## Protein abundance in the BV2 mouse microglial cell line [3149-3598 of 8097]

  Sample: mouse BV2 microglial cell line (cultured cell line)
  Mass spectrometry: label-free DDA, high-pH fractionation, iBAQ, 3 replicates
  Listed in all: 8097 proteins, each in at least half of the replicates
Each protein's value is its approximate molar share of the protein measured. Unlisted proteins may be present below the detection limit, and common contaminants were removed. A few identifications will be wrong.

  Rufy3	22 ppm
  Cuta	22 ppm
  Lsm1	22 ppm
  Kif3b	22 ppm
  Sh3bp1	22 ppm
  Tubb2a	22 ppm
  Ubr4	22 ppm
  Ccz1	22 ppm
  Zfr	22 ppm
  Zw10	22 ppm
  Dnajb12	22 ppm
  Actr10	22 ppm
  Gatad2b	22 ppm
  Baiap2	22 ppm
  Pdcl	22 ppm
  Stat6	22 ppm
  Chmp2b	22 ppm
  Pex3	22 ppm
  Ubr7	22 ppm
  Q91WE4 – UPF0729 protein C18orf32 homolog	22 ppm
  Maged2	22 ppm
  Tbk1	22 ppm
  Golga2	22 ppm
  Fxyd5	22 ppm
  Gtf2e1	22 ppm
  Gigyf2	22 ppm
  Vav3	22 ppm
  Rbm12	22 ppm
  Agpat5	22 ppm
  Eloa	22 ppm
  Mpv17	22 ppm
  Slc12a7	22 ppm
  Ahnak2	22 ppm
  Thoc2	22 ppm
  Hacd2	22 ppm
  Pld3	22 ppm
  Inppl1	22 ppm
  Plekho1	22 ppm
  Riok2	22 ppm
  Ptpn12	22 ppm
  Ccdc9	22 ppm
  Nufip2	22 ppm
  Lrch4	22 ppm
  Eps15l1	22 ppm
  Colec12	22 ppm
  Ccl9	21 ppm
  Ypel5	21 ppm
  Mfap1b/Mfap1a	21 ppm
  Fntb	21 ppm
  Mtres1	21 ppm
  Akap10	21 ppm
  Rpp38	21 ppm
  Polr2d	21 ppm
  Rnasel	21 ppm
  Rnf2	21 ppm
  Pi4kb	21 ppm
  Tmem9	21 ppm
  Ppp2r1b	21 ppm
  Stx6	21 ppm
  Prkaca	21 ppm
  Tmem230	21 ppm
  Slc7a6	21 ppm
  Hnrnph3	21 ppm
  Msra	21 ppm
  Smarcd2	21 ppm
  Rpf1	21 ppm
  Ppig	21 ppm
  Guk1	21 ppm
  Ppie	21 ppm
  Ubap2	21 ppm
  Rpp25l	21 ppm
  Ppp4r3a	21 ppm
  Maob	21 ppm
  Agfg2	21 ppm
  Polr1e	21 ppm
  Cfl2	21 ppm
  Mapk9	21 ppm
  Rhot1	21 ppm
  Surf6	21 ppm
  Smpd4	21 ppm
  Lrrfip2	21 ppm
  Golph3l	21 ppm
  Adhfe1	21 ppm
  Usp10	21 ppm
  Rasa1	21 ppm
  Gna13	21 ppm
  Cdk11b	21 ppm
  Pold1	21 ppm
  Exoc2	21 ppm
  Slc25a17	21 ppm
  Prpf38a	21 ppm
  Wdr11	21 ppm
  Lage3	21 ppm
  Pgap1	21 ppm
  Fam118b	21 ppm
  Ndufb8	21 ppm
  Ccnh	21 ppm
  Bloc1s6	21 ppm
  Dda1	21 ppm
  Ermp1	21 ppm
  Arl11	21 ppm
  Man1b1	20 ppm
  Hemk2	20 ppm
  Smarcc1	20 ppm
  Zc3h14	20 ppm
  Mettl13	20 ppm
  Limd2	20 ppm
  Dcun1d5	20 ppm
  Ppt2	20 ppm
  Tmem106b	20 ppm
  Upp1	20 ppm
  Usp47	20 ppm
  Rnf7	20 ppm
  Hsd17b7	20 ppm
  Stat5b	20 ppm
  Riox1	20 ppm
  Dhx29	20 ppm
  Ago2	20 ppm
  Usp8	20 ppm
  Slc25a32	20 ppm
  Cdc16	20 ppm
  Cpsf7	20 ppm
  Cstf3	20 ppm
  Stau1	20 ppm
  Card19	20 ppm
  Lacc1	20 ppm
  Selenot	20 ppm
  Stxbp3	20 ppm
  Cnot9	20 ppm
  Prkrip1	20 ppm
  Lias	20 ppm
  Trip12	20 ppm
  Zfand6	20 ppm
  Plbd2	20 ppm
  Znf710	20 ppm, detected in 2 of 3
  Qtrt1	20 ppm
  Nup210	20 ppm
  Atp7a	20 ppm
  Tamm41	20 ppm
  Rab3il1	20 ppm
  Osbpl11	20 ppm
  Ccdc12	20 ppm
  Gemin4	20 ppm
  Chrac1	20 ppm
  Bloc1s1	20 ppm
  Stk38	20 ppm
  Commd6	20 ppm
  Myo1d	20 ppm
  Kyat3	20 ppm
  Fcho2	20 ppm
  Specc1	20 ppm
  Surf2	20 ppm
  Wdr6	20 ppm
  Praf2	20 ppm
  Mta1	20 ppm
  Bcat1	20 ppm
  Acp6	20 ppm
  Dhx37	20 ppm
  Taf10	20 ppm
  Auh	20 ppm
  Armt1	20 ppm
  Uprt	20 ppm
  Fhod1	19 ppm
  Timm29	19 ppm
  Tbc1d17	19 ppm
  Sphk2	19 ppm
  Usp24	19 ppm
  Atpaf2	19 ppm
  Pcid2	19 ppm
  Pdia5	19 ppm
  Hdgfl2	19 ppm
  Dock7	19 ppm
  Nfkb2	19 ppm
  Patl1	19 ppm
  Nek7	19 ppm
  Rps6kb2	19 ppm
  Clcn5	19 ppm
  Fads1	19 ppm
  Adck1	19 ppm
  Chmp6	19 ppm
  Zc3hc1	19 ppm
  Retreg1	19 ppm
  Sco1	19 ppm
  Nkrf	19 ppm
  Arhgap9	19 ppm
  Papss1	19 ppm
  Acy3	19 ppm
  Ikbkb	19 ppm
  Ate1	19 ppm
  Ubxn7	19 ppm
  Entpd1	19 ppm
  Tmem192	19 ppm
  Cep43	19 ppm
  Sco2	19 ppm
  Ddx41	19 ppm
  Abcd2	19 ppm
  Nol10	19 ppm
  Abcg2	19 ppm
  Trappc12	19 ppm
  Coq5	19 ppm
  Golgb1	19 ppm
  Wtap	19 ppm
  Coq6	19 ppm
  Fndc3a	19 ppm
  Mark2	19 ppm
  Lnpk	19 ppm
  Mrps12	19 ppm
  Ndufaf4	19 ppm
  Epn1	19 ppm
  Apobec3	19 ppm
  Scd2	19 ppm
  Ccdc51	19 ppm
  Stx5	19 ppm
  Cd40	19 ppm
  Abcb6	19 ppm
  Sltm	19 ppm
  Nagpa	19 ppm
  Parl	19 ppm
  Mtg1	19 ppm
  Prmt7	19 ppm
  Prkaa1	19 ppm
  Acsf3	19 ppm
  Nt5dc3	18 ppm
  Cnpy4	18 ppm
  Cd81	18 ppm
  Nefh	18 ppm
  Ccdc167	18 ppm
  Trim33	18 ppm
  Sra1	18 ppm
  Aurkb	18 ppm
  Cnot1	18 ppm
  Diablo	18 ppm
  Ergic2	18 ppm
  Rabep2	18 ppm
  Amacr	18 ppm
  Ikbkg	18 ppm
  Sntb2	18 ppm
  Aldh4a1	18 ppm
  Vwa8	18 ppm
  Atg13	18 ppm
  Icam1	18 ppm
  Pex16	18 ppm
  Add3	18 ppm
  Trappc13	18 ppm
  Aak1	18 ppm
  Map3k20	18 ppm
  Tmbim6	18 ppm
  Lsm14a	18 ppm
  Ggact	18 ppm
  Ube2c	18 ppm
  Cetn3	18 ppm
  C3	18 ppm
  Atg101	18 ppm
  Gnpat	18 ppm
  Rhbdd1	18 ppm
  Ciao2b	18 ppm
  Sfr1	18 ppm
  Ldlrap1	18 ppm
  Nt5c3a	18 ppm
  Coq7	18 ppm
  Usp19	18 ppm
  Exoc1	18 ppm
  Dync1li2	18 ppm
  Yipf3	18 ppm
  Ovca2	18 ppm
  Dffa	18 ppm
  Lman2l	18 ppm
  Dpf2	18 ppm
  Naa30	18 ppm
  Ifitm2	18 ppm
  Nadk2	18 ppm
  Fastkd2	18 ppm
  Parvg	18 ppm
  Trim32	18 ppm
  Oasl1	18 ppm
  Znf346	18 ppm
  Hvcn1	18 ppm
  Bloc1s3	18 ppm
  Rbm19	18 ppm
  Cd300lf	18 ppm
  Sirt5	18 ppm
  Cog4	18 ppm
  Acsl3	18 ppm
  Clip1	18 ppm
  Brd2	18 ppm
  Tmem263	18 ppm
  Rbm34	18 ppm
  Trappc1	18 ppm
  Ddx24	18 ppm
  Lars2	18 ppm
  Mboat7	18 ppm
  Cd82	18 ppm
  Decr2	18 ppm
  Dennd4c	18 ppm
  Gnpda2	18 ppm
  Src	18 ppm
  Dlg1	18 ppm
  Mgmt	18 ppm
  Rad50	18 ppm
  Larp4b	18 ppm
  Cmtm4	18 ppm
  Tmem35b	18 ppm
  Arfrp1	18 ppm
  P10404 – MLV-related proviral Env polyprotein	18 ppm
  Stx17	18 ppm
  Arap1	18 ppm
  Arhgap30	18 ppm
  Dph6	18 ppm
  Add1	18 ppm
  Gsk3a	18 ppm
  Slc35b1	18 ppm
  Afg3l1	18 ppm
  Slc25a18	18 ppm
  Cmss1	18 ppm
  Pccb	18 ppm
  Ptp4a2	17 ppm
  Fam210a	17 ppm
  Gpsm3	17 ppm
  Bcl2l1	17 ppm
  Rnf126	17 ppm
  Ptpn2	17 ppm
  Hus1	17 ppm
  Pisd	17 ppm
  Nova2	17 ppm
  Hells	17 ppm
  Gtf2a2	17 ppm
  Atf1	17 ppm
  Fam241a	17 ppm
  Prim1	17 ppm
  Ccdc6	17 ppm
  Jmjd6	17 ppm
  Exoc8	17 ppm
  Mtfr1l	17 ppm
  Psen1	17 ppm
  Cd74	17 ppm
  Gcc2	17 ppm
  Plekhf1	17 ppm
  Baz1b	17 ppm
  Rxra	17 ppm
  Tor1b	17 ppm
  Q9CRC3 – UPF0235 protein C15orf40 homolog	17 ppm
  Vipas39	17 ppm
  Dnajb4	17 ppm
  Tnpo2	17 ppm
  Rpusd2	17 ppm
  Rcor1	17 ppm
  Clu	17 ppm
  Xpo4	17 ppm
  Csnk1d	17 ppm
  Rabepk	17 ppm
  Snrnp27	17 ppm
  Pip5k1a	17 ppm
  Tpx2	17 ppm
  Slc38a1	17 ppm
  Glmn	17 ppm
  Snx17	17 ppm
  Arln	17 ppm
  Gpaa1	17 ppm
  Kif13b	17 ppm
  Sf3b5	17 ppm
  Rbm15	17 ppm
  Adat2	17 ppm
  Cpsf4	17 ppm
  Aurka	17 ppm
  Cwc22	17 ppm
  Cwf19l1	17 ppm
  Ptrh1	17 ppm
  Dnajc24	17 ppm
  Ptk2b	17 ppm
  Ube2h	17 ppm
  Clptm1l	17 ppm
  Eed	17 ppm
  Mob2	17 ppm
  Irgm1	17 ppm
  Nxt1	17 ppm
  Cdc37l1	17 ppm
  Sts	17 ppm
  Pik3r4	17 ppm
  Gins3	17 ppm
  Asf1a	17 ppm
  Fxr2	17 ppm
  Ctsf	17 ppm
  Dus2	17 ppm
  Nek6	17 ppm
  Ubl3	17 ppm
  Ndufaf1	17 ppm
  Nelfe	17 ppm
  Reep4	17 ppm
  Mgat1	17 ppm
  Stap1	17 ppm
  C1galt1	17 ppm
  Inf2	16 ppm
  Yy1	16 ppm
  Sdf4	16 ppm
  Ppfibp1	16 ppm
  Prmt3	16 ppm
  Ash2l	16 ppm
  Man1a2	16 ppm
  Utp20	16 ppm
  Def6	16 ppm
  Rttn	16 ppm
  Cdc34	16 ppm
  Armc6	16 ppm
  Letmd1	16 ppm
  Smcr8	16 ppm
  Ehbp1l1	16 ppm
  Lpp	16 ppm
  Rfx5	16 ppm
  Qrich1	16 ppm
  Apaf1	16 ppm
  Ubl7	16 ppm
  Herc4	16 ppm
  Rp2	16 ppm
  Numb	16 ppm
  Ddx10	16 ppm
  Slc7a6os	16 ppm
  Polr1a	16 ppm
  Tbcel	16 ppm
  Sec24a	16 ppm
  Plscr1	16 ppm
  Zcchc8	16 ppm
  Nek9	16 ppm
  Tubal3	16 ppm
  Tp53bp1	16 ppm
  Rpp14	16 ppm
  Tkfc	16 ppm
  Nadk	16 ppm
  Poglut2	16 ppm
  Cog2	16 ppm
  Galnt6	16 ppm
  Rbbp9	16 ppm
  Tomm40l	16 ppm
  Ints3	16 ppm
  Rtf1	16 ppm
  Hint2	16 ppm
  Arfip2	16 ppm
  Nenf	16 ppm
  Sec61a2	16 ppm
  Ifi35	16 ppm
  Mecp2	16 ppm
  Mafg	16 ppm
  Slc4a2	16 ppm
  Trabd	16 ppm
  Sp1	16 ppm
  Cdk5rap3	16 ppm
  Tmem254	16 ppm
  Snap47	16 ppm
  Rassf4	16 ppm
  Elp4	16 ppm
  Nedd4	16 ppm